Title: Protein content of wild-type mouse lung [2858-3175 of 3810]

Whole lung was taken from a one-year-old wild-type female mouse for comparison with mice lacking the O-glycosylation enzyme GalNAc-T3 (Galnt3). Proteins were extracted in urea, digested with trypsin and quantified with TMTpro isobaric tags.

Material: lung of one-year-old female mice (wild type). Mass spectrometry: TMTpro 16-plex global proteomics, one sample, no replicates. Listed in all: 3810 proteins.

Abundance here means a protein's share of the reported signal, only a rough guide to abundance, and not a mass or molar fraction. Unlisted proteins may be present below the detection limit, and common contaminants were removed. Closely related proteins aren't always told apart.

* Pten (Phosphatidylinositol 3,4,5-trisphosphate 3-phosphatase and dual-specificity protein phosphatase PTEN): 19 ppm
* Pdia5 (Protein disulfide-isomerase A5): 19 ppm
* Lclat1 (Lysocardiolipin acyltransferase 1): 19 ppm
* Inf2 (Inverted formin-2): 19 ppm
* Exoc5 (Exocyst complex component 5): 19 ppm
* Itgb4 (Integrin beta-4): 19 ppm
* Commd10 (COMM domain-containing protein 10): 19 ppm
* Xpo5 (Exportin-5): 19 ppm
* Emc4 (ER membrane protein complex subunit 4): 19 ppm
* Mtmr2 (Phosphatidylinositol-3,5-bisphosphate 3-phosphatase MTMR2): 19 ppm
* Trim2 (Tripartite motif-containing protein 2): 19 ppm
* Bzw2 (eIF5-mimic protein 1): 19 ppm
* H1-1 (Histone H1.1): 19 ppm
* Chmp7 (Charged multivesicular body protein 7): 19 ppm
* Fem1al (Protein fem-1 homolog A-like): 19 ppm
* Ttc7b (Tetratricopeptide repeat protein 7B): 19 ppm
* Herc4 (Probable E3 ubiquitin-protein ligase HERC4): 19 ppm
* Fmr1 (Fragile X messenger ribonucleoprotein 1): 19 ppm
* Chga (Chromogranin-A): 19 ppm
* Pex11a (Peroxisomal membrane protein 11A): 19 ppm
* Nova1 (RNA-binding protein Nova-1): 19 ppm
* Camsap2 (Calmodulin-regulated spectrin-associated protein 2): 19 ppm
* Serpine2 (Glia-derived nexin): 19 ppm
* Taco1 (Translational activator of cytochrome c oxidase 1): 19 ppm
* Mras (Ras-related protein M-Ras): 19 ppm
* Vps39 (Vam6/Vps39-like protein): 19 ppm
* Thnsl1 (Threonine synthase-like 1): 19 ppm
* Trio (Triple functional domain protein): 19 ppm
* Elmo2 (Engulfment and cell motility protein 2): 19 ppm
* Ptprs (Receptor-type tyrosine-protein phosphatase S): 19 ppm
* Get3 (ATPase GET3): 19 ppm
* Hdac11 (Histone deacetylase 11): 19 ppm
* Jam3 (Junctional adhesion molecule C): 19 ppm
* Arhgap18 (Rho GTPase-activating protein 18): 19 ppm
* Tbc1d24 (TBC1 domain family member 24): 19 ppm
* Sppl2a (Signal peptide peptidase-like 2A): 19 ppm
* Cul4b (Cullin-4B): 19 ppm
* Mrpl13 (Large ribosomal subunit protein uL13m): 19 ppm
* Shfl (Shiftless antiviral inhibitor of ribosomal frameshifting protein homolog): 19 ppm
* Pf4 (Platelet factor 4): 19 ppm
* Sfxn2 (Sideroflexin-2): 18 ppm
* Elac2 (Zinc phosphodiesterase ELAC protein 2): 18 ppm
* Vps33a (Vacuolar protein sorting-associated protein 33A): 18 ppm
* Bche (Cholinesterase): 18 ppm
* Shoc2 (Leucine-rich repeat protein SHOC-2): 18 ppm
* Mocs1 (Molybdenum cofactor biosynthesis protein 1): 18 ppm
* Tbc1d10b (TBC1 domain family member 10B): 18 ppm
* Smarcb1 (SWI/SNF-related matrix-associated actin-dependent regulator of chromatin subfamily B member 1): 18 ppm
* Isca2 (Iron-sulfur cluster assembly 2 homolog, mitochondrial): 18 ppm
* Fads3 (Fatty acid desaturase 3): 18 ppm
* Eml4 (Echinoderm microtubule-associated protein-like 4): 18 ppm
* Gnpat (Dihydroxyacetone phosphate acyltransferase): 18 ppm
* Rbm17 (Splicing factor 45): 18 ppm
* Lias (Lipoyl synthase, mitochondrial): 18 ppm
* Aifm2 (Ferroptosis suppressor protein 1): 18 ppm
* Necap2 (Adaptin ear-binding coat-associated protein 2): 18 ppm
* Ctnnbl1 (Beta-catenin-like protein 1): 18 ppm
* Nt5dc3 (5'-nucleotidase domain-containing protein 3): 18 ppm
* Scamp3 (Secretory carrier-associated membrane protein 3): 18 ppm
* Mrps5 (Small ribosomal subunit protein uS5m): 18 ppm
* Daam1 (Disheveled-associated activator of morphogenesis 1): 18 ppm
* Coq5 (2-methoxy-6-polyprenyl-1,4-benzoquinol methylase, mitochondrial): 18 ppm
* Cnpy4 (Protein canopy homolog 4): 18 ppm
* Pank4 (4'-phosphopantetheine phosphatase): 18 ppm
* Cd180 (CD180 antigen): 18 ppm
* Nudt16l1 (Tudor-interacting repair regulator protein): 18 ppm
* Tefm (Transcription elongation factor, mitochondrial): 18 ppm
* Ca5a (Carbonic anhydrase 5A, mitochondrial): 18 ppm
* Smpx (Small muscular protein): 18 ppm
* Pnkp (Bifunctional polynucleotide phosphatase/kinase): 18 ppm
* Nudt8 (Mitochondrial coenzyme A diphosphatase NUDT8): 18 ppm
* Ncoa5 (Nuclear receptor coactivator 5): 18 ppm
* Rab34 (Ras-related protein Rab-34): 18 ppm
* Vps16 (Vacuolar protein sorting-associated protein 16 homolog): 18 ppm
* Supv3l1 (ATP-dependent RNA helicase SUPV3L1, mitochondrial): 18 ppm
* Vps37c (Vacuolar protein sorting-associated protein 37C): 18 ppm
* Mocs2 (Molybdopterin synthase sulfur carrier subunit): 18 ppm
* Mmaa (Methylmalonic aciduria type A homolog, mitochondrial): 18 ppm
* Cela2a (Chymotrypsin-like elastase family member 2A): 18 ppm
* Ndufaf1 (Complex I intermediate-associated protein 30, mitochondrial): 18 ppm
* Msrb3 (Methionine-R-sulfoxide reductase B3, mitochondrial): 18 ppm
* Upf2 (Regulator of nonsense transcripts 2): 18 ppm
* Srsf9 (Serine/arginine-rich splicing factor 9): 18 ppm
* Mrpl46 (Large ribosomal subunit protein mL46): 18 ppm
* Tmem43 (Transmembrane protein 43): 18 ppm
* Tmem11 (Transmembrane protein 11, mitochondrial): 17 ppm
* Tex2 (Testis-expressed protein 2): 17 ppm
* Lrrc1 (Leucine-rich repeat-containing protein 1): 17 ppm
* Mtfp1 (Mitochondrial fission process protein 1): 17 ppm
* Tacc2 (Transforming acidic coiled-coil-containing protein 2): 17 ppm
* Stard5 (StAR-related lipid transfer protein 5): 17 ppm
* Vipas39 (Spermatogenesis-defective protein 39 homolog): 17 ppm
* Nae1 (NEDD8-activating enzyme E1 regulatory subunit): 17 ppm
* mt-Nd2 (NADH-ubiquinone oxidoreductase chain 2): 17 ppm
* Dad1 (Dolichyl-diphosphooligosaccharide--protein glycosyltransferase subunit DAD1): 17 ppm
* Gabbr1 (Gamma-aminobutyric acid type B receptor subunit 1): 17 ppm
* Plcl1 (Inactive phospholipase C-like protein 1): 17 ppm
* Csnk1a1 (Casein kinase I isoform alpha): 17 ppm
* F5 (Coagulation factor V): 17 ppm
* Gckr (Glucokinase regulatory protein): 17 ppm
* Ash2l (Set1/Ash2 histone methyltransferase complex subunit ASH2): 17 ppm
* Trnt1 (CCA tRNA nucleotidyltransferase 1, mitochondrial): 17 ppm
* Opa3 (Optic atrophy 3 protein homolog): 17 ppm
* Sema4d (Semaphorin-4D): 17 ppm
* Tbc1d22a (TBC1 domain family member 22A): 17 ppm
* Gorasp2 (Golgi reassembly-stacking protein 2): 17 ppm
* Oard1 (ADP-ribose glycohydrolase OARD1): 17 ppm
* Abhd16a (Phosphatidylserine lipase ABHD16A): 17 ppm
* Pacs2 (Phosphofurin acidic cluster sorting protein 2): 17 ppm
* Ca5b (Carbonic anhydrase 5B, mitochondrial): 17 ppm
* Arhgap44 (Rho GTPase-activating protein 44): 17 ppm
* Wapl (Wings apart-like protein homolog): 17 ppm
* Zc3h15 (Zinc finger CCCH domain-containing protein 15): 17 ppm
* Acacb (Acetyl-CoA carboxylase 2): 17 ppm
* Sgk2 (Serine/threonine-protein kinase Sgk2): 17 ppm
* Diaph2 (Protein diaphanous homolog 2): 17 ppm
* Txnip (Thioredoxin-interacting protein): 17 ppm
* Pi4k2a (Phosphatidylinositol 4-kinase type 2-alpha): 17 ppm
* Krt20 (Keratin, type I cytoskeletal 20): 17 ppm
* Yars2 (Tyrosine--tRNA ligase, mitochondrial): 17 ppm
* Gtpbp1 (GTP-binding protein 1): 17 ppm
* Diablo (Diablo IAP-binding mitochondrial protein): 17 ppm
* Rab31 (Ras-related protein Rab-31): 17 ppm
* Mcm4 (DNA replication licensing factor MCM4): 17 ppm
* Pdcl3 (Phosducin-like protein 3): 17 ppm
* Ubxn7 (UBX domain-containing protein 7): 17 ppm
* Eif2b4 (Translation initiation factor eIF2B subunit delta): 17 ppm
* Ubxn2b (UBX domain-containing protein 2B): 17 ppm
* Vcpip1 (Deubiquitinating protein VCPIP1): 16 ppm
* Pafah2 (Platelet-activating factor acetylhydrolase 2, cytoplasmic): 16 ppm
* Ncbp1 (Nuclear cap-binding protein subunit 1): 16 ppm
* Usp8 (Ubiquitin carboxyl-terminal hydrolase 8): 16 ppm
* Pitpnm2 (Membrane-associated phosphatidylinositol transfer protein 2): 16 ppm
* Rbm10 (RNA-binding protein 10): 16 ppm
* Ago1 (Protein argonaute-1): 16 ppm
* Ubqln4 (Ubiquilin-4): 16 ppm
* Vta1 (Vacuolar protein sorting-associated protein VTA1 homolog): 16 ppm
* Acss3 (Acyl-CoA synthetase short-chain family member 3, mitochondrial): 16 ppm
* Tprg1l (Tumor protein p63-regulated gene 1-like protein): 16 ppm
* Bcs1l (Mitochondrial chaperone BCS1): 16 ppm
* Atpaf1 (ATP synthase mitochondrial F1 complex assembly factor 1): 16 ppm
* Nckap1l (Nck-associated protein 1-like): 16 ppm
* Cep131 (Centrosomal protein of 131 kDa): 16 ppm
* Tcerg1 (Transcription elongation regulator 1): 16 ppm
* Rabggtb (Geranylgeranyl transferase type-2 subunit beta): 16 ppm
* Carmil1 (F-actin-uncapping protein LRRC16A): 16 ppm
* Klhl40 (Kelch-like protein 40): 16 ppm
* Dctn4 (Dynactin subunit 4): 16 ppm
* Rpp30 (Ribonuclease P protein subunit p30): 16 ppm
* Iba57 (Iron-sulfur cluster assembly factor IBA57, mitochondrial): 16 ppm
* Acbd3 (Golgi resident protein GCP60): 16 ppm
* Acan (Aggrecan core protein): 16 ppm
* Itfg1 (T-cell immunomodulatory protein): 16 ppm
* Vps51 (Vacuolar protein sorting-associated protein 51 homolog): 16 ppm
* Tmem143 (Transmembrane protein 143): 16 ppm
* Lztfl1 (Leucine zipper transcription factor-like protein 1): 16 ppm
* Pltp (Phospholipid transfer protein): 16 ppm
* Grcc10 (Protein C10): 16 ppm
* Pqbp1 (Polyglutamine-binding protein 1): 16 ppm
* Mcrip1 (Mapk-regulated corepressor-interacting protein 1): 16 ppm
* Q9CWU4 (UPF0690 protein C1orf52 homolog): 16 ppm
* Bpnt2 (Golgi-resident adenosine 3',5'-bisphosphate 3'-phosphatase): 16 ppm
* Stx4 (Syntaxin-4): 16 ppm
* Vps11 (Vacuolar protein sorting-associated protein 11 homolog): 16 ppm
* Myo7b (Unconventional myosin-VIIb): 16 ppm
* Steap4 (Metalloreductase STEAP4): 16 ppm
* Trim33 (E3 ubiquitin-protein ligase TRIM33): 16 ppm
* Dctn5 (Dynactin subunit 5): 16 ppm
* Vps50 (Syndetin): 16 ppm
* Vav1 (Proto-oncogene vav): 16 ppm
* Selenom (Selenoprotein M): 16 ppm
* Tmem176b (Transmembrane protein 176B): 16 ppm
* Wipi2 (WD repeat domain phosphoinositide-interacting protein 2): 16 ppm
* Wdr75 (WD repeat-containing protein 75): 16 ppm
* Ubp1 (Upstream-binding protein 1): 16 ppm
* Slc35b2 (Adenosine 3'-phospho 5'-phosphosulfate transporter 1): 16 ppm
* Lsm8 (U6 snRNA-associated Sm-like protein LSm8): 16 ppm
* Mlf2 (Myeloid leukemia factor 2): 15 ppm
* Avl9 (Late secretory pathway protein AVL9 homolog): 15 ppm
* Rars2 (Probable arginine--tRNA ligase, mitochondrial): 15 ppm
* Prpf38b (Pre-mRNA-splicing factor 38B): 15 ppm
* Trpv2 (Transient receptor potential cation channel subfamily V member 2): 15 ppm
* Manba (Beta-mannosidase): 15 ppm
* Tmlhe (Trimethyllysine dioxygenase, mitochondrial): 15 ppm
* Ankmy2 (Ankyrin repeat and MYND domain-containing protein 2): 15 ppm
* Fcgrt (IgG receptor FcRn large subunit p51): 15 ppm
* Nol3 (Nucleolar protein 3): 15 ppm
* Dsg2 (Desmoglein-2): 15 ppm
* Rapgef4 (Rap guanine nucleotide exchange factor 4): 15 ppm
* Dnajc2 (DnaJ homolog subfamily C member 2): 15 ppm
* Lrrc8d (Volume-regulated anion channel subunit LRRC8D): 15 ppm
* Nmnat3 (Nicotinamide/nicotinic acid mononucleotide adenylyltransferase 3): 15 ppm
* Thumpd3 (tRNA (guanine(6)-N(2))-methyltransferase THUMP3): 15 ppm
* Tiprl (TIP41-like protein): 15 ppm
* Fblim1 (Filamin-binding LIM protein 1): 15 ppm
* Thrsp (Thyroid hormone-inducible hepatic protein): 15 ppm
* Plod1 (Procollagen-lysine,2-oxoglutarate 5-dioxygenase 1): 15 ppm
* Ttc39b (Tetratricopeptide repeat protein 39B): 15 ppm
* Dmxl1 (DmX-like protein 1): 15 ppm
* Zmat2 (Zinc finger matrin-type protein 2): 15 ppm
* Sel1l (Protein sel-1 homolog 1): 15 ppm
* Ptpn9 (Tyrosine-protein phosphatase non-receptor type 9): 15 ppm
* Ncf2 (Neutrophil cytosol factor 2): 15 ppm
* Tatdn1 (Deoxyribonuclease TATDN1): 15 ppm
* Mrpl49 (Large ribosomal subunit protein mL49): 15 ppm
* Mtif2 (Translation initiation factor IF-2, mitochondrial): 15 ppm
* Mcur1 (Mitochondrial calcium uniporter regulator 1): 15 ppm
* Uqcc2 (Ubiquinol-cytochrome c reductase complex assembly factor 2): 15 ppm
* H1-5 (Histone H1.5): 15 ppm
* Acsl3 (Fatty acid CoA ligase Acsl3): 15 ppm
* Ppip5k2 (Inositol hexakisphosphate and diphosphoinositol-pentakisphosphate kinase 2): 15 ppm
* Emc3 (ER membrane protein complex subunit 3): 15 ppm
* Abca8b (ABC-type organic anion transporter ABCA8B): 15 ppm
* Vill (Villin-like protein): 15 ppm
* Dhcr24 (Delta(24)-sterol reductase): 15 ppm
* Thyn1 (Thymocyte nuclear protein 1): 15 ppm
* Abcc4 (ATP-binding cassette sub-family C member 4): 15 ppm
* Zfr (Zinc finger RNA-binding protein): 15 ppm
* Dyrk1b (Dual specificity tyrosine-phosphorylation-regulated kinase 1B): 15 ppm
* Tradd (Tumor necrosis factor receptor type 1-associated DEATH domain protein): 15 ppm
* Tecpr1 (Tectonin beta-propeller repeat-containing protein 1): 15 ppm
* Strn (Striatin): 15 ppm
* Snrpd1 (Small nuclear ribonucleoprotein Sm D1): 14 ppm
* Lsm6 (U6 snRNA-associated Sm-like protein LSm6): 14 ppm
* Aldh16a1 (Aldehyde dehydrogenase family 16 member A1): 14 ppm
* Trim56 (E3 ubiquitin-protein ligase TRIM56): 14 ppm
* Ddx47 (Probable ATP-dependent RNA helicase DDX47): 14 ppm
* Col5a2 (Collagen alpha-2(V) chain): 14 ppm
* Psmg1 (Proteasome assembly chaperone 1): 14 ppm
* Rasgrf2 (Ras-specific guanine nucleotide-releasing factor 2): 14 ppm
* Aif1l (Allograft inflammatory factor 1-like): 14 ppm
* Fry (Protein furry homolog): 14 ppm
* Asah2 (Neutral ceramidase): 14 ppm
* Efr3b (Protein EFR3 homolog B): 14 ppm
* Tbc1d9b (TBC1 domain family member 9B): 14 ppm
* S100a16 (Protein S100-A16): 14 ppm
* Naa35 (N-alpha-acetyltransferase 35, NatC auxiliary subunit): 14 ppm
* Skap2 (Src kinase-associated phosphoprotein 2): 14 ppm
* Nags (N-acetylglutamate synthase, mitochondrial): 14 ppm
* Atp11a (Phospholipid-transporting ATPase IH): 14 ppm
* Mrpl9 (Large ribosomal subunit protein bL9m): 14 ppm
* Timm23 (Mitochondrial import inner membrane translocase subunit Tim23): 14 ppm
* Cdk2 (Cyclin-dependent kinase 2): 14 ppm
* Crbn (Protein cereblon): 14 ppm
* Tsc1 (Hamartin): 14 ppm
* Sacs (Sacsin): 14 ppm
* Ppip5k1 (Inositol hexakisphosphate and diphosphoinositol-pentakisphosphate kinase 1): 14 ppm
* Rab3il1 (Guanine nucleotide exchange factor for Rab-3A): 14 ppm
* Tp53bp1 (TP53-binding protein 1): 14 ppm
* Unc93b1 (Protein unc-93 homolog B1): 14 ppm
* Commd8 (COMM domain-containing protein 8): 14 ppm
* Xpnpep3 (Xaa-Pro aminopeptidase 3): 14 ppm
* Abcc9 (ATP-binding cassette sub-family C member 9): 14 ppm
* Zzef1 (Zinc finger ZZ-type and EF-hand domain-containing protein 1): 14 ppm
* Wdr11 (WD repeat-containing protein 11): 14 ppm
* Mettl3 (N(6)-adenosine-methyltransferase catalytic subunit METTL3): 14 ppm
* Deptor (DEP domain-containing mTOR-interacting protein): 14 ppm
* Atp6v1c2 (V-type proton ATPase subunit C 2): 14 ppm
* Habp4 (Intracellular hyaluronan-binding protein 4): 14 ppm
* Nudcd3 (NudC domain-containing protein 3): 14 ppm
* Bcas2 (Pre-mRNA-splicing factor SPF27): 14 ppm
* Gosr2 (Golgi SNAP receptor complex member 2): 14 ppm
* Pdlim4 (PDZ and LIM domain protein 4): 14 ppm
* Foxk1 (Forkhead box protein K1): 14 ppm
* Arid1a (AT-rich interactive domain-containing protein 1A): 14 ppm
* Sephs1 (Selenide, water dikinase 1): 14 ppm
* Trip12 (E3 ubiquitin-protein ligase TRIP12): 14 ppm
* Pm20d1 (N-fatty-acyl-amino acid synthase/hydrolase PM20D1): 14 ppm
* Cox15 (Heme A synthase COX15): 14 ppm
* Tut7 (Terminal uridylyltransferase 7): 14 ppm
* Smndc1 (Survival of motor neuron-related-splicing factor 30): 14 ppm
* Nars2 (Asparaginyl-tRNA synthetase): 14 ppm
* Daam2 (Disheveled-associated activator of morphogenesis 2): 14 ppm
* Sdsl (Serine dehydratase-like): 14 ppm
* Larp4 (La-related protein 4): 14 ppm
* Plxnc1 (Plexin-C1): 14 ppm
* Mrps31 (Small ribosomal subunit protein mS31): 14 ppm
* Ppp1r37 (Protein phosphatase 1 regulatory subunit 37): 14 ppm
* Dock8 (Dedicator of cytokinesis protein 8): 14 ppm
* Mrpl28 (Large ribosomal subunit protein bL28m): 14 ppm
* Arsb (Arylsulfatase B): 14 ppm
* Pafah1b2 (Platelet-activating factor acetylhydrolase IB subunit alpha2): 14 ppm
* Dhx36 (ATP-dependent DNA/RNA helicase DHX36): 14 ppm
* Dclk2 (Serine/threonine-protein kinase DCLK2): 14 ppm
* Mbd3 (Methyl-CpG-binding domain protein 3): 14 ppm
* Rae1 (mRNA export factor): 14 ppm
* Pcnt (Pericentrin): 14 ppm
* Cers2 (Ceramide synthase 2): 14 ppm
* Tigar (Fructose-2,6-bisphosphatase TIGAR): 14 ppm
* Ccdc8 (Coiled-coil domain-containing protein 8 homolog): 14 ppm
* Kpna6 (Importin subunit alpha-7): 14 ppm
* Atp2c1 (Calcium-transporting ATPase type 2C member 1): 13 ppm
* Msh6 (DNA mismatch repair protein Msh6): 13 ppm
* Uros (Uroporphyrinogen-III synthase): 13 ppm
* Mrpl53 (Large ribosomal subunit protein mL53): 13 ppm
* Rnaseh2a (Ribonuclease H2 subunit A): 13 ppm
* Rpl19 (Large ribosomal subunit protein eL19): 13 ppm
* Polr2l (DNA-directed RNA polymerases I, II, and III subunit RPABC5): 13 ppm
* Mrps35 (Small ribosomal subunit protein mS35): 13 ppm
* Syt7 (Synaptotagmin-7): 13 ppm
* Clip2 (CAP-Gly domain-containing linker protein 2): 13 ppm
* Rnf123 (E3 ubiquitin-protein ligase RNF123): 13 ppm
* Dtymk (Thymidylate kinase): 13 ppm
* Papss1 (Bifunctional 3'-phosphoadenosine 5'-phosphosulfate synthase 1): 13 ppm
* Dock3 (Dedicator of cytokinesis protein 3): 13 ppm
* Dpf2 (Zinc finger protein ubi-d4): 13 ppm
* Rassf2 (Ras association domain-containing protein 2): 13 ppm
* Ggps1 (Geranylgeranyl pyrophosphate synthase): 13 ppm
* Reps1 (RalBP1-associated Eps domain-containing protein 1): 13 ppm
* Mrpl1 (Large ribosomal subunit protein uL1m): 13 ppm
* Agpat2 (1-acyl-sn-glycerol-3-phosphate acyltransferase beta): 13 ppm
* Pdk4 ([Pyruvate dehydrogenase (acetyl-transferring)] kinase isozyme 4, mitochondrial): 13 ppm
* Tbc1d4 (TBC1 domain family member 4): 13 ppm
* Mms19 (MMS19 nucleotide excision repair protein homolog): 13 ppm
* Tp53rkb (EKC/KEOPS complex subunit Tp53rkb): 13 ppm
* Cox7a2l (Cytochrome c oxidase subunit 7A2-like, mitochondrial): 13 ppm
* Nenf (Neudesin): 13 ppm
* Zwint (Outer kinetochore KNL1 complex subunit ZWINT): 13 ppm